Rattus norvegicus U3 small nucleolar RNA-associated protein 11 (Utp11) [A6IS47]

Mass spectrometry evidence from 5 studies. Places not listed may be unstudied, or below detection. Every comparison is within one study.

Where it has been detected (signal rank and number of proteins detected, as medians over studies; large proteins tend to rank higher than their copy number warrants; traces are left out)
  INS-1 832/13 cells: no. 1900 of 3200 (1 study)
  heart primordium: no. 4100 of 7200 (1 study)
  neurointermediate lobe of pituitary: no. 4900 of 7000 (1 study)

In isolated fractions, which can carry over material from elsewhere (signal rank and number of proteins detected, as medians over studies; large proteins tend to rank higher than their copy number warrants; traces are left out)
  INS-1E cells, nucleus: no. 2100 of 9300 (1 study)

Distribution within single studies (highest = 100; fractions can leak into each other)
  fractions of INS-1E cells: nucleus 100, whole 6, membranes 4

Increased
  colonic epithelial cells isolated from male Wistar Munich rats; bile acid diet (1% w/w, 10 days) vs control diet: 1.3x (n=5)

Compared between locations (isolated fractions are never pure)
  Rattus norvegicus INS-1E cells; nucleus vs total lysate: 16x higher (n=3)